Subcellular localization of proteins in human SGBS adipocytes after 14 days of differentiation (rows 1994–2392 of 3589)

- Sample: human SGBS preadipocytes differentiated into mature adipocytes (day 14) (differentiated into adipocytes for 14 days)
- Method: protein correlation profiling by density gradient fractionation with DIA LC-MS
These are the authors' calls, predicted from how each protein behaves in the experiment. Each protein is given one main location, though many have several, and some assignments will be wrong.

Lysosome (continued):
LGMN [Q99538]; LIPA [A0A0A0MT32]; LOXL1 [Q08397]: UniProt's location: secreted and extracellular space; MAN2B1 [O00754]; MANBA [A0A2R8YEC9]; NAGA [P17050]; NAGLU [P54802]; NEU1 [Q99519]; NHLRC3 [Q5JS37]: UniProt's location: secreted; NPC2 [P61916]; NSUN5 [Q96P11]: UniProt's location: nucleus and nucleolus; OSTM1 [A0A0A0MSP4]; PLA2G15 [Q8NCC3]; PLBD2 [Q8NHP8]; PLD3 [Q8IV08]; PLSCR3 [Q9NRY6]: UniProt's location: mitochondrion and nucleus; PPT1 [A0A286YFF7]; PRCP [P42785]; RAVER1 [A0A087WZ13]; RNF167 [Q9H6Y7]; SCPEP1 [Q9HB40]: UniProt's location: secreted; SGSH [P51688].
SIAE [Q9HAT2]; SLC2A6 [Q9UGQ3]; SLC35F6 [Q8N357]; SLC37A3 [Q8NCC5]; SMPD1 [P17405]; SMPDL3A [Q92484]: UniProt's location: secreted; STARD3NL [O95772]; STK11IP [Q8N1F8]: UniProt's location: cytoplasm; TCIRG1 [Q13488]; TMEM106B [Q9NUM4]; TMEM175 [Q9BSA9]; TMEM192 [Q8IY95].

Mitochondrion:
A0A1W2PP11 (Presenilin-associated rhomboid-like protein, mitochondrial); A0A669KAX9 (Large ribosomal subunit protein uL2m); AARS2 [Q5JTZ9]; AASS [Q9UDR5]; ABAT [P80404]; ABCB10 [Q9NRK6]; ABCB8 [Q9NUT2]; ABHD10 [Q9NUJ1]; ABHD11 [Q8NFV4]; ACAA2 [P42765]; ACAD8 [Q9UKU7]; ACAD9 [Q9H845]; ACADL [P28330]; ACADM [P11310]; ACADS [P16219]; ACADSB [P45954]; ACADVL [P49748]; ACOT1 [Q86TX2]: UniProt's location: cytoplasm and cytosol; ACOT13 [Q9NPJ3]; ACOT2 [P49753]; ACSF2 [Q96CM8].
ACSF3 [Q4G176]; ACSS3 [A0A0B4J1R2]; AFG1L [Q8WV93]; AGK [Q53H12]; AGPAT5 [Q9NUQ2]; AIFM1 [A0A6Q8PFM5]; AK3 [Q9UIJ7]; AK4 [P27144]; AKAP1 [Q92667]; ALDH18A1 [P54886]; ALDH1A3 [P47895]: UniProt's location: cytoplasm; ALDH1B1 [P30837]; ALDH2 [P05091]; ALDH4A1 [P30038]; ALDH7A1 [A0A1B0GTG2]; ALKBH7 [Q9BT30]; ANGEL2 [Q5VTE6]; APOO [Q9BUR5]; ARL2 [P36404]; ARMC10 [Q8N2F6]; ARMCX1 [Q9P291].
ARMCX2 [Q7L311]; ARMCX3 [Q9UH62]; ASMTL [O95671]; ATAD1 [Q8NBU5]; ATAD3A [Q9NVI7]; ATAD3B [Q5T9A4]; ATP5F1A [P25705]; ATP5F1B [P06576]; ATP5F1C [P36542]; ATP5F1D [P30049]; ATP5IF1 [Q9UII2]; ATP5PB [P24539]; ATP5PD [O75947]; ATPAF2 [Q8N5M1]; AUH [Q13825]; BCAT2 [O15382]; BCKDHA [P12694]; BCKDHB [P21953]; BCKDK [O14874]; BNIP3 [A0A0J9YW18]; BPHL [Q86WA6].
C1QBP [Q07021]; C2orf69 [Q8N8R5]; C8orf82 [Q6P1X6]; CARD19 [Q96LW7]; CARS2 [Q9HA77]; CCDC127 [Q96BQ5]; CCDC51 [Q96ER9]; CCDC90B [Q9GZT6]; CD81 [P60033]: UniProt's location: cell membrane and basolateral cell membrane; CDC5L [Q99459]: UniProt's location: nucleus and cytoplasm; CDK5RAP1 [Q96SZ6]; CENPB [P07199]: UniProt's location: nucleus and chromosome; CEP85 [Q6P2H3]: UniProt's location: cytoplasm and cytoskeleton; CHCHD4 [Q8N4Q1]; CHCHD6 [Q9BRQ6]; CHSY1 [Q86X52]: UniProt's location: Golgi and secreted; CISD1 [Q9NZ45]; CLN6 [Q9NWW5]: UniProt's location: endoplasmic reticulum; CLPB [Q9H078]; CLPX [O76031]; CMC2 [Q9NRP2].
COA6 [Q5JTJ3]; COA7 [Q96BR5]; COQ10B [Q9H8M1]; COQ5 [Q5HYK3]; COQ7 [Q99807]; COQ8A [Q8NI60]; COQ9 [O75208]; COX18 [Q8N8Q8]; COX20 [Q5RI15]; COX4I1 [P13073]; COX5A [P20674]; COX5B [P10606]; COX6A1 [P12074]; COX7A1 [P24310]; COX7B [A0A3B3IRN8]; COX7C [P15954]; CPOX [P36551]; CPT1A [P50416]; CPT2 [P23786]; CRAT [P43155]; CROT [Q9UKG9]: UniProt's location: peroxisome.
CRYZ [Q08257]: UniProt's location: cytoplasm; CS [O75390]; CYB5R1 [Q9UHQ9]: UniProt's location: membrane; CYC1 [P08574]; CYCS [P99999]; D2HGDH [Q8N465]; DAP3 [P51398]; DBT [P11182]; DCXR [Q7Z4W1]: UniProt's location: membrane; DDB2 [Q92466]: UniProt's location: nucleus and chromosome; DDX28 [Q9NUL7]; DGLUCY [Q7Z3D6]; DGUOK [Q16854]; DHODH [Q02127]; DHTKD1 [Q96HY7]; DIABLO [Q9NR28]; DIDO1 [Q9BTC0]: UniProt's location: cytoplasm and nucleus; DLAT [P10515]; DLD [P09622]; DLST [P36957]; DMAC1 [Q96GE9].
DMAC2 [Q9NW81]; DMGDH [Q9UI17]; DNAJA3 [Q96EY1]; DNAJC1 [Q96KC8]: UniProt's location: endoplasmic reticulum and nucleus; DNAJC11 [Q9NVH1]; DPY19L3 [Q6ZPD9]: UniProt's location: endoplasmic reticulum; DTYMK [P23919]; DUT [P33316]; EARS2 [Q5JPH6]; ECH1 [Q13011]; ECHDC3 [Q96DC8]; ECHS1 [P30084]; ECI1 [P42126]; ECI2 [A0A0C4DGA2]; ECSIT [Q9BQ95]; EIF4ENIF1 [Q9NRA8]: UniProt's location: cytoplasm and p-body; ELAC2 [Q9BQ52]; ERAL1 [O75616]; ETFA [P13804]; ETFDH [Q16134]; ETHE1 [O95571].
FAHD1 [Q6P587]; FAHD2A [Q96GK7]; FAM136A [Q96C01]; FAM162A [Q96A26]; FAM210A [Q96ND0]; FARP2 [O94887]; FARS2 [O95363]; FASTK [Q14296]; FASTKD1 [Q53R41]; FASTKD5 [Q7L8L6]; FDX1 [P10109]; FDX2 [Q6P4F2]; FDXR [P22570]; FECH [P22830]; FH [P07954]; FLAD1 [Q8NFF5]; FUNDC2 [Q9BWH2]; FXN [Q16595]; GADD45GIP1 [Q8TAE8]; GATB [O75879]; GCAT [O75600].
GCDH [Q92947]; GCSH [P23434]; GFER [P55789]; GFM1 [Q96RP9]; GFM2 [Q969S9]; GHITM [Q9H3K2]; GK [P32189]; GLRX2 [Q9NS18]; GLRX5 [Q86SX6]; GLS [O94925]; GLUD1 [P00367]; GM2A [P17900]: UniProt's location: lysosome; GOT2 [P00505]; GPAM [Q9HCL2]; GPD2 [P43304]; GPT2 [Q8TD30]; GREM1 [O60565]: UniProt's location: secreted; GRPEL1 [Q9HAV7]; GSTZ1 [A0A0C4DFM0]; GTPBP3 [Q969Y2]; GTPBP6 [O43824].
GUF1 [Q8N442]; GUK1 [Q16774]; HADH [Q16836]; HADHA [P40939]; HADHB [P55084]; HARS2 [A0A2R8Y3N3]; HCCS [P53701]; HDHD3 [Q9BSH5]; HDHD5 [Q9BXW7]; HIBADH [P31937]; HIBCH [Q6NVY1]; HINT2 [Q9BX68]; HIP1 [O00291]: UniProt's location: cytoplasm and nucleus; HK1 [P19367]; HK2 [P52789]; HMGCL [P35914]; HSCB [Q8IWL3]; HSDL1 [Q3SXM5]; HSDL2 [Q6YN16]; HSPA9 [P38646]; HSPD1 [P10809].
HSPE1 [P61604]; HTRA2 [O43464]; IARS2 [Q9NSE4]; IBA57 [Q5T440]; IDH2 [P48735]; IDH3B [A0A087WZN1]; IDH3G [P51553]; IMMT [Q16891]; IPO9 [Q96P70]: UniProt's location: cytoplasm and nucleus; IQCE [A0A087WX19]; ISCA2 [Q86U28]; ISCU [Q9H1K1]; ISOC2 [Q96AB3]: UniProt's location: cytoplasm and nucleus; IVD [A0A0A0MT83]; KGD4 [P82909]; KYAT3 [Q6YP21]; L2HGDH [Q9H9P8]; LACTB [P83111]; LACTB2 [Q53H82]; LARS2 [Q15031]; LDHD [Q86WU2].
LETM1 [O95202]; LETMD1 [Q6P1Q0]; LONP1 [P36776]; LONP2 [Q86WA8]: UniProt's location: peroxisome; LRPPRC [P42704]; LYPLAL1 [Q5VWZ2]: UniProt's location: cytoplasm and cytosol; LYRM4 [Q9HD34]; MACROD1 [Q9BQ69]: UniProt's location: nucleus; MAIP1 [Q8WWC4]; MARCHF5 [Q9NX47]; MARS2 [Q96GW9]; MAVS [Q7Z434]; MCAT [Q8IVS2]; MCCC1 [Q96RQ3]; MCCC2 [Q9HCC0]; MCEE [Q96PE7]; MCU [Q8NE86]; MCUB [Q9NWR8]; MDH2 [P40926]; ME2 [P23368]; MECR [Q9BV79].
MFF [Q9GZY8]; MFN1 [Q8IWA4]; MGARP [Q8TDB4]; MGST3 [O14880]; MICU1 [Q9BPX6]; MICU2 [Q8IYU8]; MICU3 [Q86XE3]; MIPEP [Q99797]; MIX23 [Q4VC31]; MMAA [A0A3B3ITP4]; MMAB [Q96EY8]; MMUT [P22033]; MPC2 [O95563]; MPST [P25325]; MPV17 [P39210]; MRM3 [Q9HC36]; MRPL1 [Q9BYD6]; MRPL10 [Q7Z7H8]; MRPL12 [P52815]; MRPL13 [Q9BYD1]; MRPL15 [Q9P015].
MRPL16 [Q9NX20]; MRPL17 [Q9NRX2]; MRPL18 [Q9H0U6]; MRPL19 [P49406]; MRPL21 [Q7Z2W9]; MRPL23 [Q16540]; MRPL24 [Q96A35]; MRPL27 [Q9P0M9]; MRPL3 [P09001]; MRPL30 [Q8TCC3]; MRPL32 [Q9BYC8]; MRPL33 [O75394]; MRPL34 [Q9BQ48]; MRPL35 [Q9NZE8]; MRPL37 [Q9BZE1]; MRPL38 [Q96DV4]; MRPL4 [Q9BYD3]; MRPL40 [Q9NQ50]; MRPL41 [Q8IXM3]; MRPL42 [Q9Y6G3]; MRPL43 [Q8N983].
MRPL44 [Q9H9J2]; MRPL45 [A0A087X2D5]; MRPL46 [Q9H2W6]; MRPL47 [Q9HD33]; MRPL48 [Q96GC5]; MRPL49 [Q13405]; MRPL50 [Q8N5N7]; MRPL53 [Q96EL3]; MRPL55 [Q7Z7F7]; MRPL58 [Q14197]; MRPL9 [Q9BYD2]; MRPS10 [P82664]; MRPS11 [P82912]; MRPS12 [O15235]; MRPS14 [O60783]; MRPS15 [P82914]; MRPS17 [Q9Y2R5]; MRPS18A [Q5QPA5]; MRPS21 [P82921]; MRPS22 [P82650]; MRPS24 [Q96EL2].
MRPS25 [P82663]; MRPS26 [Q9BYN8]; MRPS27 [Q92552]; MRPS30 [Q9NP92]; MRPS31 [Q92665]; MRPS34 [P82930]; MRPS35 [P82673]; MRPS5 [P82675]; MRPS7 [Q9Y2R9]; MRPS9 [P82933]; MT-CO1 [P00395]; MT-CO2 [P00403]; MT-CO3 [P00414]; MT-CYB [P00156]; MT-ND2 [P03891]; MT-ND4 [P03905]; MT-ND5 [P03915]; MTARC1 [Q5VT66]; MTCH1 [Q9NZJ7]; MTFR1L [Q9H019]; MTHFD2 [P13995].
MTHFS [P49914]: UniProt's location: cytoplasm; MTIF2 [P46199]; MTIF3 [Q9H2K0]; MTPAP [Q9NVV4]; MTRES1 [A0A0D9SEI0]; MTX2 [O75431]; MTX3 [Q5HYI7]; NADK2 [Q4G0N4]; NARS2 [Q96I59]; NDUFA1 [O15239]; NDUFA10 [A0A087WXC5]; NDUFA12 [Q9UI09]; NDUFA13 [Q9P0J0]; NDUFA2 [O43678]; NDUFA4 [O00483]; NDUFA5 [Q16718]; NDUFA6 [A0A2Y9D025]; NDUFA7 [O95182]; NDUFA8 [P51970]; NDUFA9 [Q16795]; NDUFAB1 [O14561].
NDUFAF2 [Q8N183]; NDUFAF3 [Q9BU61]; NDUFAF4 [Q9P032]; NDUFAF5 [Q5TEU4]; NDUFAF7 [Q7L592]; NDUFB11 [Q9NX14]; NDUFB3 [O43676]; NDUFB4 [O95168].